Title: Arabidopsis thaliana FLDH, NAD(P)-binding Rossmann-fold superfamily protein [Q9SZB3]

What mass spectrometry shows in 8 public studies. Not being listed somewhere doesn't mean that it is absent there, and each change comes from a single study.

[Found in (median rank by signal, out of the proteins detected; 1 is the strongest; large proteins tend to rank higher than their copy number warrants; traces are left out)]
- leaf trichomes	rank 400 of 940 (1 study)
- seed	rank 1200 of 7800 (1 study)
- seedling	rank 2300 of 4800 (4 studies, 2000 to 3000)
- whole plant	rank 5200 of 10000 (1 study)

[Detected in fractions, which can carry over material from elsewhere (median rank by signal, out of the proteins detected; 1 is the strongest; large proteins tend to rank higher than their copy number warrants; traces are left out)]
- seed, polysomes	rank 630 of 5300 (1 study)
- seed, monosomes	rank 780 of 6300 (1 study)

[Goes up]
- 6-day-old Arabidopsis thaliana Col-0 seedlings | lincomycin vs untreated, in Col-0 | 1.9x (n=3)
- 6-day-old Arabidopsis thaliana gun1-102 mutant seedlings | lincomycin vs untreated, in gun1-102 mutant | 2.4x (n=3)
- whole Arabidopsis thaliana plants | var1-1 mutant vs wild type, under cold stress at 12 °C | 1.9x (n=3)